EFNB2, Ephrin-B2, Homo sapiens [P52799]

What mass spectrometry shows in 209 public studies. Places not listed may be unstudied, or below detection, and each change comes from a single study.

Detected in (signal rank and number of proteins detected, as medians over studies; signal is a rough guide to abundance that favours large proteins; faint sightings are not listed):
• cerebrospinal fluid — #390 of 860 (18 studies, middle half 340 to 590)
• vitreous humor — #380 of 640 (1 study)
• iPSC-derived astrocytes (Homo sapiens with JC polyomavirus) — #1500 of 7600 (1 study)
• amniotic fluid — #790 of 1700 (2 studies, 750 to 820)
• endothelial colony forming cells — #1800 of 8300 (1 study)
• frontal lobe — #1100 of 3000 (1 study)
• iPSC-derived endothelial cells — #1800 of 6700 (1 study)
• urothelial cells (Homo sapiens with BK polyomavirus) — #2200 of 7500 (1 study)
• urothelial cells — #2300 of 7500 (1 study)
• LS1034 cells — #2400 of 7900 (1 study)
• AsPC-1 cells — #2200 of 6700 (1 study)
• telencephalic organoids — #2100 of 5900 (1 study)
• colon organoids — #2300 of 6800 (1 study)
• temporal cortex — #2000 of 4800 (2 studies, 1600 to 2400)
• BE(2)-C cells — #2700 of 7400 (1 study)
• RKO cells — #2700 of 7100 (2 studies, 1400 to 4000)
• glioblastoma stem cells — #1600 of 2500 (1 study)
• choroid plexus organoids — #2600 of 6300 (1 study)
• HMC3 cells — #3000 of 8200 (1 study)
• induced neurons — #3000 of 8000 (2 studies, 1900 to 4100)
• HFFF-TERT fibroblasts (Homo sapiens with Human betaherpesvirus 5) — #2600 of 6200 (1 study)
• SNU-387 cells — #2800 of 6300 (2 studies, 410 to 5300)
• T-REx-293 cells — #3400 of 8900 (1 study)
• JJN-3 cells — #3400 of 8400 (1 study)
• hippocampal graft (Homo sapiens with Mus musculus) — #3300 of 7600 (1 study)
• astrocytes — #2800 of 5600 (1 study)
• pericytes (Homo sapiens with Human immunodeficiency virus 1 with Severe acute respiratory syndrome coronavirus 2) — #3100 of 6500 (1 study)
• pericytes (Homo sapiens with Severe acute respiratory syndrome coronavirus 2) — #3200 of 6500 (1 study)
• TIG-3 cells — #3300 of 6700 (1 study)
• cerebral organoids — #3400 of 7200 (2 studies, 3300 to 3600)
• astrocytes (Homo sapiens with Human immunodeficiency virus 1 with Severe acute respiratory syndrome coronavirus 2) — #3000 of 5600 (1 study)
• cerebral cortex — #3200 of 6200 (2 studies, 3100 to 3300)
• SCaBER cells — #3000 of 5400 (1 study)
• N/TERT-1 keratinocytes — #3500 of 6900 (1 study)
• ARPE-19 cells — #3800 of 8300 (1 study)
• SU.86.86 cells — #3800 of 7900 (1 study)
• head and neck squamous cell carcinoma tumor — #4100 of 9200 (1 study)
• astrocytes (Homo sapiens with Severe acute respiratory syndrome coronavirus 2) — #3200 of 5600 (1 study)
• intestinal organoid monolayers (Homo sapiens with microbial community) — #3400 of 6300 (1 study)
• organotypic epidermis — #3500 of 6700 (1 study)
• MDA-MB-231 cells — #4100 of 9300 (3 studies, 1300 to 5400)
• cerebellum — #2700 of 3900 (1 study)
• iPSC-derived dopaminergic neurons — #4200 of 8800 (1 study)
• Capan-2 cells — #3200 of 4900 (1 study)
• HPAC cells — #3600 of 6100 (1 study)
• Flp-In T-REx 293 cells — #4200 of 8300 (1 study)
• SW620 cells — #4000 of 7300 (2 studies, 2500 to 5500)
• iPSC-derived neurons — #4000 of 7500 (4 studies, 1900 to 5500)
• KM12C cells — #3800 of 6800 (1 study)
• intestinal epithelial cell monolayers — #3500 of 5500 (1 study)
• prefrontal cortex — #4400 of 8500 (1 study)
• HEK293T cells — #4100 of 7100 (5 studies, 3400 to 6600)
• EGI-1 cells — #3700 of 5800 (1 study)
• iPSC-derived cardiomyocytes — #4600 of 8800 (2 studies, 2900 to 6400)
• HEK293 cells — #4200 of 7300 (8 studies, middle half 3600 to 5400)
• IMR-90 cells — #4300 of 7500 (1 study)
• skin organoid epidermis — #4200 of 7100 (1 study)
• OVCAR-8 cells — #4000 of 6600 (1 study)
• HT-1080 cells — #4700 of 8900 (1 study)
• SW1990 cells — #4200 of 7000 (1 study)
• GP2d cells — #4100 of 6700 (1 study)
• HaCaT cells (Homo sapiens with Human alphaherpesvirus 1) — #3800 of 5800 (1 study)
• pericytes — #4100 of 6500 (1 study)
• HaCaT cells — #4300 of 7100 (2 studies, 3600 to 5000)
• SNU-C5 cells (Homo sapiens with Escherichia coli) — #4900 of 9100 (1 study)
• colorectal cancer organoids — #4100 of 6400 (1 study)
• LNCaP cells — #4900 of 8800 (1 study)
• iPSC-derived astrocytes — #4300 of 6900 (3 studies, 1400 to 4400)
• dermal fibroblasts — #4000 of 5900 (1 study)
• foreskin fibroblasts — #4400 of 7200 (1 study)
• SNU-C5 cells — #4700 of 8000 (1 study)
• SH-SY5Y cells — #4900 of 8400 (7 studies, 1800 to 6000)
• embryoid bodies — #4500 of 7200 (1 study)
• white matter — #4400 of 6900 (1 study)
• MCF7 cells — #4400 of 6600 (1 study)
• proximal tubular epithelial cells — #4300 of 6400 (1 study)
• HUVEC — #5100 of 8500 (1 study)
• HT-29 cells — #5300 of 9100 (3 studies, 2900 to 6200)
• jejunal enteroids — #4500 of 6700 (1 study)
• iPSC-derived neural cells — #5100 of 8300 (1 study)
• thoracic aorta — #4600 of 6800 (1 study)
• colon goblet cells — #4600 of 6800 (1 study)
• renal proximal tubular epithelial cells (Homo sapiens with BK polyomavirus) — #4900 of 7500 (1 study)
• fibroblasts — #4900 of 7500 (2 studies, 4800 to 5000)
• fibroblasts (Homo sapiens with Murine respirovirus) — #4900 of 7300 (1 study)
• Flp-In 293 cells — #5000 of 7700 (1 study)
• colorectal tumor — #5700 of 10000 (1 study)
• Merkel cell carcinoma xenograft tumor (Homo sapiens with Mus musculus) — #5900 of 11000 (1 study)
• cardiac endothelial cells — #5300 of 8400 (1 study)
• HCT116 cells — #5200 of 8200 (2 studies, 5000 to 5500)
• QBI-293 cells — #4800 of 7000 (1 study)
• blood outgrowth endothelial cells — #5300 of 8300 (1 study)
• renal proximal tubular epithelial cells — #5000 of 7500 (1 study)
• liver endothelial cells — #5400 of 8400 (1 study)
• Mast97 cells — #5600 of 8700 (1 study)
• aortic endothelial cells — #5600 of 8600 (1 study)
• glioma stem cells — #5700 of 8500 (2 studies, 4700 to 6700)
• A375 cells — #6000 of 9000 (1 study)
• KCNR cells — #5900 of 8700 (1 study)
• kidney endothelial cells — #5900 of 8500 (1 study)
• LS180 cells — #7400 of 11000 (1 study)

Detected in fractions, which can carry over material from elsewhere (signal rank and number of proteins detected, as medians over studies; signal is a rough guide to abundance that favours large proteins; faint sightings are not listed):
• REH cells, cell surface — #130 of 2300 (1 study)
• LS1034 cells, culture medium — #280 of 5700 (1 study)
• N/TERT keratinocytes, cell surface — #230 of 2800 (1 study)
• RS4;11 cells, cell surface — #230 of 2600 (1 study)
• HaCaT cells, cell surface — #170 of 1100 (1 study)
• T128 cells, cell surface — #270 of 2800 (1 study)
• iPSC-derived astrocytes, extracellular vesicles — #380 of 3600 (1 study)
• B-ALL cell lines, cell surface — #170 of 750 (1 study)
• pancreatic cancer cell lines, cell surface — #390 of 3600 (1 study)
• SH-SY5Y cells, cell surface — #330 of 2300 (1 study)
• OVCAR-8 cells, cell surface — #270 of 1300 (1 study)
• keratinocytes, culture medium — #320 of 1600 (1 study)
• iPSC-derived astrocytes, extracellular vesicles (Homo sapiens with JC polyomavirus) — #480 of 3600 (1 study)
• colorectal cancer organoids, culture medium — #490 of 3700 (1 study)
• SEM cells, cell surface — #390 of 2400 (1 study)
• BEL-1 cells, cell surface — #390 of 2300 (1 study)
• KOPN-8 cells, cell surface — #400 of 2100 (1 study)
• colorectal cancer cell lines, culture medium — #590 of 4100 (1 study)
• iPSC-derived astrocytes, culture medium — #530 of 3100 (1 study)
• MIA PaCa-2 cells, cell surface — #360 of 1300 (1 study)
• BV-173 cells, cell surface — #550 of 2500 (1 study)
• neuroblastoma xenograft, plasma membrane — #810 of 4400 (1 study)
• pancreatic ductal adenocarcinoma cells, secretome — #700 of 3100 (1 study)
• HCT116 cells, culture medium — #700 of 2500 (1 study)
• SW480 cells, culture medium — #1300 of 5100 (1 study)
• fibroblasts, organelles (Homo sapiens with Murine respirovirus) — #1800 of 6700 (1 study)
• fibroblasts, organelles — #1900 of 6700 (1 study)

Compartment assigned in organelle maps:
• plasma membrane — Flp-In 293 cells, NCI-H322 cells, HEK293 cells, iNeurons

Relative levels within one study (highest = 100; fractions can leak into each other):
• esophagus cancer cell lines 100, stomach cancer cell lines 98, pancreas cancer cell lines 93, large intestine cancer cell lines 72, down to bone cancer cell lines 9
• HCC1937 cells 100, BT-549 cells 58, MCF7 cells 57, HCC70 cells 54, down to SK-BR-3 cells 18
• HCC1143 cells 100, MDA-MB-157 cells 80, HCC1419 cells 54, SUM149PT cells 46, down to T47D cells 22
• RKO cells 100, HT-29 cells 48, induced pluripotent stem cells 11
• REH cells cell surface 100, RS4;11 cells cell surface 23, SEM cells cell surface 21, KOPN-8 cells cell surface 19, down to SUP-B15 cells cell surface 3
• KOPN-8 cells 100, MOLT-14 cells 72, REH cells 70, LC4-1 cells 64, down to DND-41 cells 5
• SU.86.86 cells 100, KYSE-270 cells 19
• RPE1 cells 100, HCT116 cells 40, HEK293T cells 39, U2OS cells 3
• SNU-182 cells 100, HuH-6 cells 46, SNU-387 cells 26, HLE cells 16, down to PH5CH hepatocytes 3
• colorectal cancer cell lines culture medium 100, cancer-associated fibroblasts culture medium 29, pancreatic cancer cell lines culture medium 25, lung cancer cell lines culture medium 15
• AsPC-1 cells 100, HPAC cells 35, SW1990 cells 26
• SNU-182 cells 100, Huh-6 cells 46, SNU-387 cells 26, HLE cells 16, down to PH5CH cells 3
• NCI-H1975 cells culture medium 100, NCI-H23 cells culture medium 16
• fractions of MDA-MB-231 cells: large extracellular vesicles 100, small extracellular vesicles 36, blebbisomes 8, motile vesicles 3

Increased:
• human A375 melanoma cells | vemurafenib (24 h) vs untreated | 1.5× (n=3)
• concentrated conditioned medium of human bone marrow-derived multipotent stromal cells cultured in serum-free medium | CHIR99021 vs untreated | 1.7× (n=4)
• human Caco-2 cells | TNFa-mix vs untreated | quantified only in TNFa-mix (n=6)
• newly synthesized secreted proteins in culture medium of patient-derived colon organoids | microsatellite stable colorectal cancer vs healthy colon | 12× (n=3)
• primary human coronary artery endothelial cells cultured for 7 days | 1% O2 vs 20% O2 for 7 days | 1.8× (n=5)
• 10-week cortical organoids differentiated from human induced pluripotent stem cells vs human induced pluripotent stem cells (UCLiOO017-A-1 line) | cortical organoids (IDMA medium) vs undifferentiated iPSCs | quantified only in IDMA organoid (n=3)
• 10-week cortical organoids differentiated from human induced pluripotent stem cells vs human induced pluripotent stem cells (UCLiOO017-A-1 line) | cortical organoids (BrainPhys medium) vs undifferentiated iPSCs | quantified only in BrainPhys organoid (n=3)
• cultured human cells | FBL knockdown vs scrambled control, 96 h | 1.7× (n=3)
• embryoid bodies differentiated from human hi12 iPSCs vs human hi12 induced pluripotent stem cells | embryoid bodies vs iPSCs | 1.9× (n=3)
• embryoid bodies differentiated from human H9 embryonic stem cells vs human H9 embryonic stem cells | embryoid body differentiation vs undifferentiated stem cells | 2.4× (n=3)
• embryoid bodies differentiated from human HS980 embryonic stem cells vs human HS980 embryonic stem cells | embryoid body differentiation vs undifferentiated stem cells | 2.7× (n=3)
• human HCT-116 colon cancer cells | CB039 (24 h) vs DMSO | 5.5× (n=4)
• human HCT-116 colon cancer cells | CB093 (24 h) vs DMSO | 6.2× (n=4)
• human HEK293 Flp-In T-REx cells with tetracycline-induced KRAS-APEX2 fusion | KRAS G12D vs wild-type KRAS expression | 1.6× (n=3)
• human HEK293 Flp-In T-REx cells with tetracycline-induced KRAS-APEX2 fusion | KRAS G13D vs wild-type KRAS expression | 1.5× (n=3)
• extracellular vesicles from human HEK-293T cells | TSPAN2 overexpression vs CD63 overexpression | 1.7× (n=3)
• human HMC3 microglial cells | narciclasine (24 h) vs DMSO | 2× (n=3)
• proliferative early-passage human IMR90 lung fibroblasts | DMAG-17 (3 days) vs untreated | 2.4× (n=3)
• human IMR90 lung fibroblasts | replicative senescence vs proliferative cells | 2.1× (n=4)
• human IMR90 lung fibroblasts | replicative senescence vs proliferative | 2.8× (n=4)
• induced hepatocytes differentiated from human iPSCs in culture vs human induced pluripotent stem cells | induced hepatocytes vs iPSCs, both control | 2.2× (n=5)
• human hiPSC-derived Ngn2-induced neurons vs human hiPSCs | Ngn2-induced neurons (18 days) vs hiPSCs | 11× (n=2)
• H9 human embryonic stem cells differentiating into induced neurons by NGN2 induction | day 1 vs day 0 of neuronal differentiation | 1.7× (n=2)
• H9 human embryonic stem cells differentiating into induced neurons by NGN2 induction | day 2 vs day 0 of neuronal differentiation | 2.8× (n=2)
• H9 human embryonic stem cells differentiating into induced neurons by NGN2 induction | day 4 vs day 0 of neuronal differentiation | 3.2× (n=2)
• H9 human embryonic stem cells differentiating into induced neurons by NGN2 induction | day 6 vs day 0 of neuronal differentiation | 3.6× (n=2); this study has 3 more such comparisons
• human iPSC-derived NGN2-induced glial-free excitatory neurons (igNeurons) differentiated from iPSCs | 9 days of differentiation vs undifferentiated iPSCs | quantified only in Day 9 (n=3)
• human iPSC-derived NGN2-induced glial-free excitatory neurons (igNeurons) differentiated from iPSCs | day 15 vs day 9 of differentiation | 2.7× (n=3)
• human iPSC-derived NGN2-induced glial-free excitatory neurons (igNeurons) differentiated from iPSCs | day 40 neurons vs undifferentiated iPSCs | quantified only in Day 40 (n=3)
• human iPSC-derived cells carrying doxycycline-inducible NGN2, cultured feeder-free | day 7 of neuronal induction vs undifferentiated iPSCs | 2.6× (n=3)
• human iPSC-derived cells carrying doxycycline-inducible NGN2, cultured feeder-free | day 14 of neuronal induction vs undifferentiated iPSCs | 3.7× (n=3)
• human iPSC-derived endothelial cells vs human induced pluripotent stem cells | iPSC-derived endothelial cells (day 21) vs undifferentiated iPSCs | 12× (n=3)
• human induced pluripotent stem cells differentiated into keratinocytes in culture | passage 0 vs day 17 of differentiation | 1.6× (n=5)
• human KOLF2.1J iPSCs differentiated into neurons in culture | day 3 of neuronal differentiation vs undifferentiated iPSCs | 1.7× (n=5)
• human KOLF2.1J iPSCs differentiated into neurons in culture | day 7 of neuronal differentiation vs undifferentiated iPSCs | 6× (n=5)
• human KOLF2.1J iPSCs differentiated into neurons in culture | day 10 of neuronal differentiation vs undifferentiated iPSCs | 9.4× (n=5)
• human KOLF2.1J iPSCs differentiated into neurons in culture | day 14 of neuronal differentiation vs undifferentiated iPSCs | 11× (n=5); this study has 2 more such comparisons
• human NGN3-inducible iPSC-derived neurons (NGN3m line) differentiated in culture | day 5 vs day 0 of doxycycline-induced NGN3 differentiation | quantified only in Day 5 (n=3)
• human NGN3-inducible iPSC-derived neurons (NGN3m line) differentiated in culture | day 5 vs day 3 of doxycycline-induced NGN3 differentiation | quantified only in Day 5 (n=3)
• human Ff-I01 iPSCs differentiated into hepatocyte-like cells in 2D culture | day 9 of differentiation vs day 0 iPSCs | 4.4× (n=3)
• human Ff-I01 iPSCs differentiated into hepatocyte-like cells in 2D culture | day 11 of differentiation vs day 0 iPSCs | 8.2× (n=3)
• human Ff-I01 iPSCs differentiated into hepatocyte-like cells in 2D culture | day 13 of differentiation vs day 0 iPSCs | 11× (n=3)
• human Ff-I01 iPSCs differentiated into hepatocyte-like cells in 2D culture | day 21 of differentiation vs day 0 iPSCs | 2.8× (n=3)
• human JMSU1 bladder cancer cells | erdafitinib-resistant vs parental | 1.8× (n=3)
• human K029A melanoma cells | chronic BRAF-inhibitor resistant vs parental, both DMSO-treated | 4.5× (n=3)
• human LUHMES cells differentiated towards neurons in culture | day 15 of differentiation vs day 0, wild type | 7.5× (n=3)
• human MCF7 breast cancer cells | STARD7 shRNA knockdown vs control shRNA | 2.4× (n=3)
• human MCF7 breast cancer cells | long-term estrogen-deprived (LTED) cells in their own estrogen-free medium vs parental cells in normal medium | quantified only in LTED (n=3)
• human MCF7 breast cancer cells | long-term estrogen deprivation vs parental regular medium | 4.8× (n=3)
• human MDA-MB-231 triple-negative breast cancer cells | cisplatin-resistant vs cisplatin-sensitive | quantified only in cisplatin resistant (n=3)
• pancreatic cells differentiated in vitro from human embryonic stem cell line HUES8 | day 59 duct-like organoids vs day 13 pancreatic progenitors | 2.9× (n=3)
• human PaTu-8902 pancreatic cancer cells | 500 nM brequinar (7 days) vs DMSO | 2.4× (n=3)
• human PaTu-8902 pancreatic cancer cells | 5 uM brequinar (7 days) vs DMSO | 3.5× (n=3)
• human induced pluripotent stem cell-derived retinal pigment epithelium monolayers | 12 h after enzymatic dissociation vs undissociated monolayer | 1.6× (n=3)
• human induced pluripotent stem cell-derived retinal pigment epithelium monolayers | 48 h after enzymatic dissociation vs undissociated monolayer | 1.3× (n=3)
• human SH-SY5Y neuroblastoma cells | differentiated vs undifferentiated, wild type | 2.2× (n=3)
• human SH-SY5Y neuroblastoma cells | FT671 vs DMSO, undifferentiated | 2.3× (n=3)
• human SU-DHL-6 diffuse large B cell lymphoma cells | EZH2 inhibitor vs DMSO | 1.9× (n=4)
• human SU-DHL-6 diffuse large B cell lymphoma cells | DOT1L inhibitor plus EZH2 inhibitor vs DMSO | 2.1× (n=4)
• human SW1222 colorectal cancer cells | hypoxia vs normoxia, both at pH 6.4 | 2.6× (n=3)
• human SW1222 colorectal cancer cells | acidic pH 6.4 vs pH 7.4, both in hypoxia | 2.1× (n=3)
• human SW620 colorectal adenocarcinoma cells vs human SW480 colorectal adenocarcinoma cells | SW620 vs SW480 cells | 2.2× (n=3)
• intact dorsal forebrain-enriched telencephalic organoids grown from human H9 embryonic stem cells | day 60 vs day 40 | 1.9× (n=3)
• small extracellular vesicles from human triple-negative breast cancer cells | chloroquine vs untreated, both in MAP1LC3B knockout | 1.6× (n=2)
• human naive pluripotent stem cells differentiated in 2D culture toward trophectoderm | 2% DMSO vs N2B27 medium without DMSO | 1.6×
• human U251 glioblastoma cells | 10 µM ALGERNON (72 h) vs untreated | 1.8× (n=3)
• urine of adult people | CKD stage 5 vs healthy controls | quantified only in CKD stage 5 (n=6)
• human WI-38 fibroblast cells | aging vs control | 2.2×

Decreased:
• albumin-depleted amniotic fluid from pregnant women | about 31-33 weeks vs about 20 weeks of gestation | 1.6× (n=7)
• albumin-depleted amniotic fluid from pregnant women | about 31-33 weeks vs about 26 weeks of gestation | 1.5× (n=7)
• cerebrospinal fluid from human donors | 1% blood spike-in vs no blood | 2.2× (n=4)
• cultured human cells | covalent PIN1 inhibitor CL41 vs DMSO | 1.5× (n=2)
• cultured human cells | covalent PIN1 inhibitor CL71 vs DMSO | 1.5× (n=2)
• cultured human cells | covalent PIN1 inhibitor CL74 vs DMSO | 1.4× (n=2)
• secreted proteins in conditioned medium of cultured human cells | STM METTL3 inhibitor vs DMSO | 1.7× (n=4)
• human neural stem cells differentiated in culture for 14 days vs human neural stem cells in culture | 14 days of differentiation (PBS) vs undifferentiated | 1.7× (n=3)
• human Flp-In T-REx HEK293 cells inducibly expressing V5-FLAG-tagged GCase or empty vector | E326K GCase overexpression vs empty vector | 2× (n=2)
• human Flp-In T-REx HEK293 cells inducibly expressing V5-FLAG-tagged GCase or empty vector | L444P GCase overexpression vs empty vector | 1.5× (n=2)
• human HEK293 cells | COX6B1 knockout vs wild type | 1.9× (n=3)
• human HFFF-TERT fibroblasts | vaccinia virus 8 h vs 18 h mock | 1.4× (n=3)
• human HFFF-TERT fibroblasts | vaccinia virus 12 h vs 18 h mock | 1.5× (n=3)
• human HFFF-TERT fibroblasts | vaccinia virus 18 h vs 18 h mock | 1.7× (n=3)
• human HFFF-TERT fibroblasts | vaccinia virus vs mock, both with AraC for 6 h | 1.4× (n=3)
• human HFFF-TERT fibroblasts, cell-surface glycoprotein enrichment | vaccinia virus infection (18 h) vs mock | 2.4× (n=2)
• human hTERT-RPE-1 cells synchronised with palbociclib | 15 h (M/early G1) vs 0 h after release from palbociclib arrest | 1.7× (n=2)
• proliferative early-passage human IMR90 lung fibroblasts | serum starvation (0.01% FBS, 1 day) vs complete medium | 6.6× (n=3)
• human IMR90 lung fibroblasts | 8 uM Bortezomib (4 h) vs untreated, senescent cells | 3.1× (n=4)
• human iPSC-derived (KOLF2.1J) neurons differentiated for 21 days | HSV-1 (MOI 0.1, 5 days) vs mock infection | 3× (n=3)
• human K029A melanoma cells | pitavastatin plus GGPP vs pitavastatin alone, in BRAF-inhibitor resistant cells | 1.3× (n=3)
• immortalized human KM155C25 skeletal muscle satellite cells | differentiation day 1 (24 h) vs proliferating myoblasts (day -1) | 1.3× (n=3)
• immortalized human KM155C25 skeletal muscle satellite cells | differentiation day 2 (48 h) vs proliferating myoblasts (day -1) | 1.4× (n=3)
• immortalized human KM155C25 skeletal muscle satellite cells | differentiation day 3 (72 h) vs proliferating myoblasts (day -1) | 1.7× (n=3)
• immortalized human KM155C25 skeletal muscle satellite cells | differentiation day 4 (96 h) vs proliferating myoblasts (day -1) | 1.7× (n=3)
• human LNCaP cells grown in charcoal-stripped serum medium | 10 nM R1881 vs ethanol vehicle | quantified only in vehicle (n=3)
• human LNCaP cells | compound T (48 h) vs DMSO | 2.4× (n=3)
• human MDA-MB-231 breast cancer cells | CD44 siRNA knockdown vs control | 3.5× (n=3)
• serum-free culture medium of human MDA-MB-231 breast cancer cells | palbociclib (7 days) vs DMSO | 1.7× (n=3)
• human MDA-MB-468 breast cancer cells | CD44 siRNA knockdown vs control | 2.6× (n=3)

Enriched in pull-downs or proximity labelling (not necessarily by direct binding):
• streptavidin pull-downs from human 16HBE bronchial epithelial cells | CAR-BirA BioID vs control construct | quantified only in CAR-BirA (n=4)
• PhastID proximity-labeling streptavidin pull-downs from human A549 cells | wild-type KRAS PhastID pull-down vs no-bait control | 140× (n=3)
• PhastID proximity-labeling streptavidin pull-downs from human A549 cells | KRAS G12C PhastID pull-down vs no-bait control | 120× (n=3)
• PhastID proximity-labeling streptavidin pull-downs from human A549 cells | KRAS G12D PhastID pull-down vs no-bait control | 95× (n=3)
• PhastID proximity-labeling streptavidin pull-downs from human A549 cells | KRAS G12V PhastID pull-down vs no-bait control | 86× (n=3)
• StcE E447D mucin pull-downs from human Capan-2 pancreatic cancer cell lysate vs human Capan-2 pancreatic cancer cell lysate | StcE E447D pull-down vs unenriched lysate | 4100× (n=3)
• BirA*-FLAG bait BioID streptavidin pull-downs from human Flp-In T-REx 293 cells | Kir2.1 wild-type BioID vs transmembrane control BioID | quantified only in Kir2.1 WT (n=3)
• BirA*-FLAG bait BioID streptavidin pull-downs from human Flp-In T-REx 293 cells | Kir2.1 Δ314-315 mutant BioID vs transmembrane control BioID | quantified only in Kir2.1 mutant (n=3)
• streptavidin pull-downs from human Flp-In T-REx HEK293 cells expressing BirA* fusion proteins, treated with tetracycline and biotin | EPHB6-BirA*-FLAG pull-down vs YFP-BirA*-FLAG control | quantified only in EPHB6 bait (n=3)
• streptavidin pull-downs of miniTurbo proximity labelling in human Flp-In T-REx 293 cells | LYN-miniTurbo pull-down vs GFP-miniTurbo, both DMSO | 5.4× (n=3)
• streptavidin pull-downs of biotinylated proteins from human Flp-In T-REx 293 cells expressing TurboID fusions | TurboID-TMEM192 vs cytosolic TurboID-NES, both after starvation and replenishment | quantified only in TMEM192 replenished (n=3)
• cell surface of human 293T cells | biotinylated glycoproteins vs non-biotinylated background, parental cells | 53× (n=4)
• anti-FLAG pull-downs from human HEK293T cells | FLAG-USP19 pull-down vs FLAG-MXRA8 pull-down | 2.9× (n=4)
• streptavidin pull-downs from human HEK293 T-REx cells expressing BirA*-FLAG fusions, induced with tetracycline and treated with biotin | EPHA2-BirA*-FLAG BioID vs YFP-BirA*-FLAG control | quantified only in EPHA2 BioID (n=3)
• StcE E447D mucin pull-downs from human OVCAR-3 ovarian cancer cell lysate vs human OVCAR-3 ovarian cancer cell lysate | StcE E447D pull-down vs unenriched lysate | 2900× (n=3)
• streptavidin pull-downs from patient-derived glioblastoma culture U3017MG | surface-biotinylated capture vs control capture, hypoxia | quantified only in Surface hypoxia (n=3)
• NeutrAvidin pull-downs from polarized human T84 cell monolayers on transwell inserts | basolateral biotinylated pull-down vs non-biotinylated background | 2.4× (n=4)
• streptavidin pull-downs from human U87MG glioma cells | surface-biotinylated capture vs control capture, normoxia | quantified only in Surface normoxia (n=3)
• streptavidin pull-downs from human U87MG glioma cells | surface-biotinylated capture vs control capture, hypoxia | quantified only in Surface hypoxia (n=3)
• streptavidin pull-downs from human U87MG glioma cells | endocytosed biotinylated capture vs control capture, normoxia | quantified only in Endocytosed normoxia (n=3)
• streptavidin pull-downs from human U87MG glioma cells | endocytosed biotinylated capture vs control capture, hypoxia | quantified only in Endocytosed hypoxia (n=3)

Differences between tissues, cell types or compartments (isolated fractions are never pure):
• Homo sapiens culture medium | CAF secretome vs colorectal cancer cell secretome | 3.4× lower (n=9)
• conditioned medium of human DiFi colorectal cancer cells | exomeres vs extracellular vesicle pellet, 2D culture | quantified only in EV pellet 2D (n=3)
• conditioned medium of human DiFi colorectal cancer cells | supermeres vs extracellular vesicle pellet, 3D culture | 8.2× higher (n=3)
• Homo sapiens | HT-29 cells vs iPSCs | 4.1× higher (n=3)
• extracellular vesicles from human MDA-MB-231 breast cancer cells | MoVes vs small EVs | 8.8× lower (n=3)
• Homo sapiens | RKO cells vs iPSCs | 8.6× higher (n=3)

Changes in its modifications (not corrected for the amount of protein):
• S260 phosphorylation (P52799): human 5637 bladder cancer cells | hypoxia and glucose deprivation vs normoxia and glucose-replete | 5× higher (n=3)
• S260 phosphorylation (P52799): human 59M ovarian cancer cells | CT45 siRNA vs control siRNA, untreated | 2× lower (n=4)
• S260 phosphorylation (P52799): human U251 glioblastoma cells | 1 µM L41 (72 h) vs untreated | 2.2× lower (n=4)
• S260 phosphorylation (P52799): human U251 glioblastoma cells | 10 µM L41 (72 h) vs untreated | 2.8× lower (n=4)
• S284 phosphorylation (P52799): human DLD-1 cells | 10% serum (10 min) vs untreated | 12× higher (n=4)